At1g75040 Pathogenesis-related protein 5, Arabidopsis thaliana

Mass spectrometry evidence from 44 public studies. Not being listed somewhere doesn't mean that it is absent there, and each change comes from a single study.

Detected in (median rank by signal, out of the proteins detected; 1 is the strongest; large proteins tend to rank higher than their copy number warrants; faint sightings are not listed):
- leaf epidermis [#24 of 3700 (1 study)]
- leaf epidermis (Arabidopsis thaliana with Fusarium graminearum) [#54 of 3600 (1 study)]
- leaf [#400 of 2500 (15 studies, middle half 250 to 620)]
- phyllosphere (Methylobacterium extorquens with Arabidopsis thaliana) [#500 of 2200 (1 study)]
- whole plant [#950 of 4600 (3 studies, 720 to 2100)]
- seedling (Arabidopsis thaliana with Actinacidiphila bryophytorum) [#690 of 2400 (1 study)]
- seedling (Arabidopsis thaliana with Actinacidiphila cocklensis) [#700 of 2400 (1 study)]
- leaf trichomes [#500 of 940 (1 study)]
- rosette [#1300 of 3100 (4 studies, 340 to 3700)]
- seedling [#2500 of 5400 (7 studies, 770 to 4600)]

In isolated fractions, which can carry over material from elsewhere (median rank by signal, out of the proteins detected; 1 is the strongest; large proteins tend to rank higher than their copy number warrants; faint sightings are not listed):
- leaf, apoplastic fluid [#2 of 1300 (1 study)]
- leaf apoplast, apoplastic fluid (Arabidopsis thaliana with Albugo candida) [#5 of 2000 (1 study)]
- leaf apoplast, apoplastic fluid [#20 of 1400 (2 studies, 4 to 35)]
- seedling, culture medium [#18 of 950 (2 studies, 9 to 27)]
- leaf apoplast, apoplastic fluid (Arabidopsis thaliana with Albugo laibachii) [#28 of 2000 (1 study)]
- rosette, apoplast [#34 of 820 (1 study)]
- seedling-fungus co-culture, culture medium (Arabidopsis thaliana with Trichoderma harzianum) [#110 of 560 (1 study)]
- leaf, membranes [#370 of 2600 (1 study)]
- leaf nuclei, nuclear extract [#380 of 1600 (1 study)]

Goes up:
- rosette leaves of Arabidopsis thaliana Col-0 plants; combined high light and chilling stress (72 h) vs control conditions, in Col-0: 30x (n=3)
- rosette leaves of Arabidopsis thaliana spsa1 mutant plants; combined high light and chilling stress (72 h) vs control conditions, in spsa1 mutant: 2.6x (n=3)
- rosette leaves of hydroponically grown Arabidopsis thaliana Col-0 plants; iron deficiency vs control: 3.1x (n=4)
- rosette leaves of hydroponically grown Arabidopsis thaliana Col-0 plants; simultaneous copper and iron deficiency vs control: 2.1x (n=4)
- leaves of Arabidopsis thaliana; amiNAA10 knockdown vs wild type: 2.7x (n=3)
- leaves of 28-day-old Arabidopsis thaliana plants; pNHP1 line vs wild type: 11x (n=3)
- leaves of 28-day-old Arabidopsis thaliana plants; pNHP2 line vs wild type: 13x (n=3)
- rosette leaves of 7-week-old Arabidopsis thaliana Col-0 plants grown in short days; gnat7 knockout vs wild type: 3x (n=4)
- apoplastic fluid from leaves of Arabidopsis thaliana; Albugo candida Nc2 infection (10 days) vs uninfected: 3.9x (n=3)
- apoplastic cell wall-associated proteins extracted with CaCl2 from rosettes of Arabidopsis thaliana accession Col-0; cold acclimation vs non-acclimated: 3.9x (n=4)
- apoplastic cell wall-associated proteins extracted with CaCl2 from rosettes of Arabidopsis thaliana accession N14; cold acclimation vs non-acclimated: 3.5x (n=4)
- seeds of Arabidopsis thaliana accession Cvi-0 vs seeds of Arabidopsis thaliana accession Col-0; Cvi-0 vs Col-0, imbibed seeds, polysomal fraction: 4.4x (n=3)
- seedlings of Arabidopsis thaliana Col-0; gun1-101 clpc1 double mutant (20 days) vs wild type (11 days): quantified only in gun1 clpc1 double (n=3)
- 12-day-old Arabidopsis thaliana seedlings; snap33-1 mutant vs wild type: 19x (n=3)
- whole Arabidopsis thaliana plants; var1-1 mutant vs wild type, under cold stress at 12 °C: 7.5x (n=3)
- Arabidopsis thaliana Col-0 plants; nitrogen starvation vs control with nitrogen: quantified only in nitrogen starvation (n=4)
- Arabidopsis thaliana plants; nitrogen starvation vs control with nitrogen, in atg5 knockout: quantified only in atg5 N starvation (n=4)
- Arabidopsis thaliana plants; nitrogen starvation vs control with nitrogen, in atg8 nine-gene mutant: quantified only in atg8 N starvation (n=4)

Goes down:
- leaves of hydroponically grown Arabidopsis thaliana Col-0 wild-type plants; cold (5 °C, 7 days) at low light vs 20 °C at standard light, both with dexamethasone: 2x
- leaves of hydroponically grown Arabidopsis thaliana Col-0 wild-type plants; cold (5 °C, 7 days) in the dark vs 20 °C at standard light, both with dexamethasone: 2.9x
- leaves of hydroponically grown Arabidopsis thaliana plants carrying dexamethasone-inducible Agrobacterium ipt (DEX:IPT); cold (5 °C, 7 days) at low light vs 20 °C at standard light, both with dexamethasone: 2.4x
- leaves of hydroponically grown Arabidopsis thaliana plants carrying dexamethasone-inducible Agrobacterium ipt (DEX:IPT); cold (5 °C, 7 days) in the dark vs 20 °C at standard light, both with dexamethasone: 2.2x